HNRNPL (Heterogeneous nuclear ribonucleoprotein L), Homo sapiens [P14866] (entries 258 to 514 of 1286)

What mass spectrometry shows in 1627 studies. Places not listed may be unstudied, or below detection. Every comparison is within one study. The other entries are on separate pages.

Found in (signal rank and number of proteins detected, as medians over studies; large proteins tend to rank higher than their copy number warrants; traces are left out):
- H226 cells — rank 140 of 3100 (1 study)
- NCI-H23 cells — rank 190 of 5400 (2 studies, 160 to 220)
- cortical neurons — rank 120 of 2200 (1 study)
- adipose-derived stem cells — rank 140 of 3100 (1 study)
- CuFi-5 cells — rank 150 of 3700 (1 study)
- induced regulatory T cells — rank 150 of 3500 (1 study)
- Ewing sarcoma xenograft tumors (Homo sapiens with Mus musculus) — rank 190 of 5600 (1 study)
- mobilized peripheral blood CD34+ cells — rank 230 of 8300 (1 study)
- A549 cells (Homo sapiens with Influenza B virus) — rank 190 of 5300 (1 study)
- A549-ACE2 cells — rank 190 of 5700 (3 studies, 120 to 460)
- ACHN cells — rank 150 of 3400 (1 study)
- Caco-2 cells (Homo sapiens with Severe acute respiratory syndrome coronavirus 2) — rank 180 of 5100 (4 studies, 150 to 190)
- iPSC-derived cortical neurons — rank 190 of 5500 (2 studies, 140 to 250)
- SNU-C5 cells (Homo sapiens with Escherichia coli) — rank 250 of 9100 (1 study)
- HSC-6 cells — rank 150 of 3200 (1 study)
- SCC13 cells — rank 170 of 4400 (1 study)
- A549 cells — rank 210 of 6200 (31 studies, middle half 160 to 330)
- ABC-1 cells — rank 150 of 3300 (1 study)
- 451Lu cells — rank 170 of 4000 (1 study)
- RD cells — rank 240 of 7700 (2 studies, 130 to 340)
- spleen — rank 150 of 3200 (1 study)
- MelJuSo cells — rank 190 of 5000 (2 studies, 170 to 220)
- bone marrow leukemic blasts — rank 130 of 2200 (1 study)
- MOLT-4 cells — rank 200 of 5600 (2 studies, 120 to 290)
- kidney tubular epithelial cells — rank 260 of 9200 (1 study)
- LPS141 cells — rank 220 of 6600 (1 study)
- KYSE-270 cells — rank 250 of 8300 (1 study)
- metastatic pancreatic ductal adenocarcinoma tumor — rank 230 of 7000 (1 study)
- SK-N-SH cells (Homo sapiens with Severe acute respiratory syndrome coronavirus 2) — rank 190 of 4600 (1 study)
- leukemic stem/progenitor cells — rank 240 of 7800 (1 study)
- cortical plate — rank 140 of 2600 (1 study)
- RCC4 cells — rank 220 of 6300 (1 study)
- RPTEC/TERT1 cells — rank 160 of 3300 (2 studies, 150 to 170)
- brainstem organoids — rank 150 of 3000 (1 study)
- DLD-1 cells — rank 170 of 3800 (9 studies, middle half 94 to 200)
- NCI-H1568 cells — rank 230 of 7200 (1 study)
- skeletal muscle organoids — rank 84 of 920 (1 study)
- HPDE cells — rank 140 of 2500 (1 study)
- BT12 cells — rank 140 of 2400 (1 study)
- NCI-H1650 cells — rank 160 of 3300 (1 study)
- HEK293T cells — rank 200 of 5200 (47 studies, middle half 130 to 340)
- GAMG cells — rank 240 of 7000 (2 studies, 190 to 280)
- ovarian clear cell carcinoma cells — rank 220 of 6100 (1 study)
- HPAF-II cells — rank 150 of 2700 (3 studies, 87 to 220)
- NCH82 cells — rank 140 of 2600 (1 study)
- ovarian tumor — rank 240 of 7300 (3 studies, 160 to 830)
- colon cancer cells — rank 220 of 6100 (1 study)
- PL45 cells — rank 140 of 2500 (1 study)
- SNU-C5 cells — rank 260 of 8000 (1 study)
- AsPC-1 cells — rank 180 of 4000 (3 studies, 150 to 220)
- pancreatic cancer cells — rank 230 of 6300 (3 studies, 220 to 240)
- SUM159PT cells — rank 210 of 5600 (6 studies, 150 to 400)
- HFFF-TERT fibroblasts (Homo sapiens with Human betaherpesvirus 5) — rank 240 of 7000 (2 studies, 170 to 310)
- patient-derived glioblastoma cells — rank 180 of 4100 (1 study)
- N/TERT keratinocytes — rank 200 of 4700 (1 study)
- Capan-2 cells — rank 140 of 2400 (3 studies, 130 to 160)
- iPSC-derived skeletal muscle cells — rank 99 of 1200 (1 study)
- MV4-11 cells — rank 230 of 6300 (6 studies, 61 to 400)
- NT2 cells — rank 230 of 6100 (2 studies, 220 to 240)
- activated CD4+ T cells — rank 170 of 3400 (1 study)
- JJN-3 cells — rank 270 of 8400 (1 study)
- A549-hACE2 cells (Homo sapiens with Severe acute respiratory syndrome coronavirus 2) — rank 240 of 6700 (1 study)
- A549-hACE2 cells — rank 240 of 6700 (1 study)
- K562 cells — rank 230 of 5900 (24 studies, middle half 170 to 380)
- A549 cells (Homo sapiens with Influenza A virus) — rank 250 of 7100 (4 studies, 37 to 380)
- NUGC cells — rank 140 of 2200 (1 study)
- 22Rv1 cells — rank 210 of 5100 (9 studies, middle half 58 to 370)
- MKN cells — rank 140 of 2200 (1 study)
- THP-1 cells — rank 200 of 4400 (20 studies, middle half 150 to 280)
- PANC-1 cells — rank 180 of 3800 (10 studies, middle half 150 to 240)
- EBC-1 cells — rank 210 of 5000 (2 studies, 150 to 270)
- LUHMES cells — rank 200 of 4700 (2 studies, 66 to 340)
- skin tumor — rank 240 of 6500 (1 study)
- AML cells — rank 230 of 6000 (3 studies, 130 to 360)
- RD cells (Homo sapiens with Enterovirus A71) — rank 150 of 2600 (1 study)
- SW1990 cells — rank 250 of 7000 (1 study)
- NB4 cells — rank 210 of 4900 (2 studies, 91 to 330)
- UPMM3 cells — rank 170 of 3200 (1 study)
- HT-29 cells — rank 260 of 7100 (6 studies, 100 to 430)
- HCT116 cells — rank 220 of 5100 (34 studies, middle half 140 to 310)
- SUIT-2 cells — rank 150 of 2300 (2 studies, 130 to 160)
- mammary xenograft tumor (Homo sapiens with Mus musculus) — rank 280 of 8100 (1 study)
- iPSC-derived neural stem cells (Homo sapiens with Dengue virus) — rank 120 of 1500 (1 study)
- astrocytes (Homo sapiens with Severe acute respiratory syndrome coronavirus 2) — rank 230 of 5600 (1 study)
- lung tumor — rank 210 of 4700 (5 studies, 150 to 320)
- ventricular zone — rank 160 of 2600 (1 study)
- NCI-H929 cells — rank 290 of 8500 (1 study)
- nasal epithelium ALI culture — rank 200 of 4300 (1 study)
- C1R cells — rank 150 of 2200 (1 study)
- CFPAC-1 cells — rank 150 of 2200 (2 studies, 140 to 150)
- pheochromocytoma cells — rank 190 of 3600 (1 study)
- tumor pericytes — rank 240 of 5600 (1 study)
- MOLM-13 cells — rank 220 of 4800 (4 studies, 83 to 340)
- iPSC-derived cardiomyocyte differentiation culture — rank 210 of 4400 (1 study)
- monocytes (Homo sapiens with Zika virus) — rank 170 of 2800 (1 study)
- nasal epithelium ALI culture (Homo sapiens with Severe acute respiratory syndrome coronavirus 2) — rank 210 of 4300 (1 study)
- CHLA-266 cells — rank 170 of 2700 (1 study)
- iPSC-derived retinal pigment epithelium — rank 280 of 7600 (1 study)
- MD55A3 cells — rank 280 of 7700 (1 study)
- NCI-H2030 cells — rank 240 of 5600 (2 studies, 170 to 310)
- THP-1 macrophages (Homo sapiens with Vaccinia virus) — rank 270 of 7200 (1 study)
- A673 cells — rank 250 of 5900 (2 studies, 69 to 420)
- HFFF-TERT fibroblasts (Homo sapiens with human cytomegalovirus) — rank 240 of 5800 (1 study)
- cancer cell lines — rank 270 of 6900 (2 studies, 160 to 380)
- HPAC cells — rank 160 of 2400 (3 studies, 150 to 200)
- UPMD2 cells — rank 180 of 3200 (1 study)
- OVCAR-8 cells — rank 250 of 6000 (3 studies, 200 to 280)
- intrahepatic cholangiocarcinoma cell lines — rank 170 of 2700 (1 study)
- NCI-H838 cells — rank 180 of 3100 (1 study)
- differentiated SH-SY5Y cells — rank 120 of 1300 (1 study)
- low-density neutrophils — rank 190 of 3200 (1 study)
- Caco-2 cells — rank 220 of 4500 (7 studies, 160 to 1200)
- SK-MEL-2 cells — rank 270 of 6600 (1 study)
- fibroblasts (Homo sapiens with human cytomegalovirus) — rank 270 of 6600 (1 study)
- iPSC-derived neural stem cells (Homo sapiens with Zika virus) — rank 130 of 1500 (1 study)
- THP-1 cells (Homo sapiens with Mycobacterium marinum) — rank 180 of 3100 (1 study)
- A2780 cells — rank 260 of 6100 (4 studies, 170 to 470)
- CD8+ CAR-T cells — rank 270 of 6400 (1 study)
- MCF7 cells — rank 210 of 4100 (38 studies, middle half 140 to 320)
- BT-549 cells — rank 260 of 5900 (4 studies, 120 to 360)
- pericytes — rank 270 of 6500 (1 study)
- Hs 578T cells — rank 250 of 5600 (2 studies, 220 to 280)
- fibroblasts (Homo sapiens with Murine respirovirus) — rank 290 of 7300 (1 study)
- cultured breast cell line — rank 280 of 6900 (1 study)
- SEM cells — rank 310 of 8100 (1 study)
- peripheral blood mononuclear cells — rank 260 of 5900 (5 studies, 120 to 770)
- luminal progenitor cells — rank 260 of 5800 (1 study)
- U251 cells — rank 250 of 5400 (3 studies, 200 to 310)
- AMO-1 cells — rank 220 of 3900 (2 studies, 170 to 270)
- A1847 cells — rank 230 of 4400 (1 study)
- iPSC-derived neural stem cells — rank 130 of 1500 (1 study)
- SW1463 cells — rank 320 of 8600 (1 study)
- LS174T cells — rank 240 of 4700 (2 studies, 120 to 360)
- HFF-1 cells (Homo sapiens with Human betaherpesvirus 5) — rank 250 of 5100 (1 study)
- COR-L24 cells — rank 320 of 8500 (1 study)
- bronchial epithelial cells (Homo sapiens with Severe acute respiratory syndrome-related coronavirus) — rank 260 of 5400 (1 study)
- iPSC-derived neurons — rank 290 of 6800 (6 studies, 92 to 370)
- trophectoderm stem cells — rank 190 of 3000 (1 study)
- HepG2 cells — rank 270 of 5800 (21 studies, middle half 200 to 330)
- iPSC-derived cardiomyocytes — rank 240 of 4600 (8 studies, middle half 100 to 270)
- fibroblasts (Homo sapiens with Human betaherpesvirus 5) — rank 290 of 6900 (1 study)
- prostate cancer organoids — rank 300 of 7100 (1 study)
- iPSC-derived astrocytes (Homo sapiens with JC polyomavirus) — rank 310 of 7600 (1 study)
- Panc 10.05 cells — rank 260 of 5500 (1 study)
- HFFF2 cells (Homo sapiens with Human betaherpesvirus 5) — rank 300 of 6800 (1 study)
- bronchial epithelial cells (Homo sapiens with Severe acute respiratory syndrome coronavirus 2) — rank 270 of 5400 (1 study)
- hCMEC/D3 cells — rank 270 of 5500 (2 studies, 200 to 340)
- THP-1 macrophages — rank 250 of 4800 (9 studies, middle half 180 to 400)
- ChiPS4 cells — rank 230 of 3900 (1 study)
- T cells — rank 220 of 3700 (7 studies, 110 to 970)
- Caki-2 cells — rank 170 of 2100 (2 studies, 140 to 190)
- CD8+ T cells — rank 180 of 2400 (4 studies, 160 to 360)
- colorectal tumor — rank 230 of 4000 (5 studies, 170 to 1600)
- MDA-MB-231 cells — rank 240 of 4100 (40 studies, middle half 180 to 340)
- A375 cells — rank 270 of 5500 (15 studies, middle half 160 to 360)
- H1299 cells — rank 320 of 7300 (3 studies, 290 to 1600)
- neuroblastoma cells — rank 150 of 1600 (3 studies, 59 to 370)
- ovarian carcinoma — rank 250 of 4400 (1 study)
- HT-1080 cells — rank 260 of 5000 (5 studies, 36 to 280)
- pluripotent stem cells — rank 280 of 5600 (1 study)
- GSC456 glioblastoma stem cells — rank 310 of 7000 (1 study)
- MO3.13 cells — rank 150 of 1700 (4 studies, 83 to 260)
- iPSC-derived endothelial cells — rank 310 of 6700 (1 study)
- MM.1S cells — rank 280 of 5600 (8 studies, middle half 170 to 440)
- Huh7 xenograft tumor (Homo sapiens with Mus musculus) — rank 250 of 4400 (1 study)
- neuroepithelial stem cells — rank 220 of 3200 (1 study)
- epithelial cells — rank 200 of 2900 (1 study)
- hippocampal graft (Homo sapiens with Mus musculus) — rank 340 of 7600 (1 study)
- head and neck squamous cell carcinoma tumor — rank 370 of 9200 (1 study)
- dermal lymphatic endothelial cells — rank 260 of 4600 (1 study)
- bronchial epithelial cells — rank 240 of 3700 (3 studies, 170 to 530)
- monocytes — rank 210 of 2900 (4 studies, 140 to 260)
- organotypic epidermis — rank 320 of 6700 (1 study)
- MAST109 cells — rank 370 of 8700 (1 study)
- HFE cells — rank 160 of 1700 (1 study)
- foreskin fibroblasts — rank 220 of 3000 (3 studies, 170 to 570)
- VCaP cells — rank 310 of 6300 (2 studies, 69 to 560)
- MCF7-TR cells — rank 140 of 1300 (1 study)
- hepatic stellate cells — rank 320 of 6400 (1 study)
- hTERT RPE-1 cells — rank 340 of 7100 (3 studies, 320 to 400)
- bone marrow plasma cells — rank 280 of 4900 (2 studies, 230 to 330)
- SCC-25 cells — rank 230 of 3300 (1 study)
- HFFF2 cells — rank 330 of 6700 (1 study)
- ARPE-19 cells — rank 330 of 6600 (2 studies, 280 to 380)
- Burkitt lymphoma tumor — rank 280 of 4900 (1 study)
- dentate gyrus — rank 280 of 4900 (1 study)
- placental villi — rank 230 of 3200 (1 study)
- mesangial cells — rank 340 of 6800 (1 study)
- KCNR cells — rank 380 of 8700 (1 study)
- intestinal epithelial cell monolayers — rank 310 of 5500 (1 study)
- A375R cells — rank 310 of 5600 (1 study)
- urothelial tumor cells — rank 250 of 3700 (1 study)
- breast tumor — rank 240 of 3200 (9 studies, middle half 220 to 440)
- fibroblasts — rank 310 of 5700 (6 studies, 89 to 520)
- Mast97 cells — rank 390 of 8700 (1 study)
- pancreatic stellate cells — rank 210 of 2600 (2 studies, 110 to 320)
- OKF6/TERT1 cells — rank 270 of 4100 (1 study)
- SW480 and SW620 cells — rank 250 of 3700 (1 study)
- granulosa cells — rank 270 of 4000 (4 studies, 110 to 480)
- PANC-1 and stellate cell co-culture — rank 200 of 2200 (1 study)
- MFM223 and MDA-MB-231 cells — rank 350 of 6900 (1 study)
- dermal microvascular endothelial cells — rank 350 of 6700 (2 studies, 190 to 500)
- prostate tumor xenograft — rank 160 of 1500 (1 study)
- HaCaT cells (Homo sapiens with Human alphaherpesvirus 1) — rank 320 of 5800 (1 study)
- pancreatic tumor — rank 300 of 5100 (4 studies, 300 to 330)
- A549 cells (Homo sapiens with Simian adenovirus Y25 with Severe acute respiratory syndrome coronavirus 2) — rank 340 of 6400 (1 study)
- bone marrow — rank 270 of 3800 (2 studies, 200 to 340)
- urothelial tumoroids — rank 270 of 3800 (1 study)
- MUTZ-3 cells — rank 280 of 4200 (1 study)
- myospheres — rank 220 of 2500 (1 study)
- SK-HEP-1 cells — rank 260 of 3600 (1 study)
- pancreatic tumor epithelium — rank 240 of 3200 (1 study)
- cardiac organoids — rank 320 of 5200 (2 studies, 230 to 410)
- KGN cells — rank 280 of 4100 (3 studies, 210 to 670)
- UPMM2 cells — rank 240 of 3000 (1 study)
- OMM2.5 cells — rank 260 of 3400 (1 study)
- glioblastoma tumor — rank 250 of 3100 (1 study)
- pelvis bone marrow — rank 330 of 5500 (1 study)
- brain endothelial cells — rank 420 of 8500 (1 study)
- AC16 cells — rank 360 of 6500 (2 studies, 230 to 490)
- PC-3 and PC-3M cells — rank 230 of 2600 (1 study)
- H441 cells — rank 390 of 7600 (3 studies, 100 to 520)
- craniopharyngioma — rank 270 of 3600 (1 study)
- colon organoids — rank 260 of 3300 (3 studies, 110 to 520)
- LN-229 cells — rank 200 of 2000 (2 studies, 120 to 280)
- cholangiocytes — rank 400 of 7500 (1 study)
- HUVEC — rank 360 of 6000 (7 studies, 52 to 1200)
- HEK293T cells (Homo sapiens with Human immunodeficiency virus 1) — rank 130 of 800 (1 study)
- placental villi (Homo sapiens with Zika virus) — rank 260 of 3200 (1 study)
- EA.hy926 cells — rank 410 of 7900 (2 studies, 190 to 630)
- skin-derived mast cells — rank 300 of 4100 (1 study)
- lymphoblastoid cells — rank 280 of 3600 (2 studies, 120 to 440)
- kidney endothelial cells — rank 430 of 8500 (1 study)
- trophoblast stem cells — rank 340 of 5200 (2 studies, 150 to 520)
- Ishikawa cells — rank 340 of 5400 (2 studies, 330 to 360)
- iPSC-derived astrocytes — rank 390 of 6800 (4 studies, 360 to 480)
- NT2-D1 cells — rank 330 of 4800 (1 study)
- paraganglioma — rank 280 of 3500 (1 study)
- HFF-1 cells — rank 330 of 4700 (4 studies, 230 to 640)
- pericytes (Homo sapiens with Human immunodeficiency virus 1 with Severe acute respiratory syndrome coronavirus 2) — rank 380 of 6500 (1 study)
- umbilical vein endothelial cells — rank 310 of 4100 (6 studies, 160 to 390)
- giant cell tumor of bone cells — rank 400 of 7000 (1 study)
- LNCaP cells — rank 340 of 5000 (8 studies, middle half 120 to 560)
- UM-UC-3 cells — rank 310 of 4100 (2 studies, 180 to 440)
- KM12 cells — rank 360 of 5500 (2 studies, 340 to 380)
- lung endothelial cells — rank 450 of 8500 (1 study)
- astrocytes — rank 310 of 4000 (3 studies, 230 to 520)
- HaCaT cells — rank 240 of 2300 (10 studies, middle half 170 to 300)
- metastatic tumor — rank 220 of 2100 (1 study)
- MCF10A cells — rank 290 of 3400 (11 studies, middle half 240 to 400)
- neural stem cells — rank 450 of 8400 (2 studies, 180 to 720)
- Hs 766T cells — rank 240 of 2400 (2 studies, 220 to 260)
- colon mucosa — rank 300 of 3700 (4 studies, 290 to 380)
- SNU-423 cells — rank 400 of 6600 (1 study)
- pericytes (Homo sapiens with Severe acute respiratory syndrome coronavirus 2) — rank 400 of 6500 (1 study)
- osteosarcoma cells — rank 420 of 7100 (1 study)
- pancreatic ductal adenocarcinoma xenograft (Homo sapiens with Mus musculus) — rank 260 of 2800 (1 study)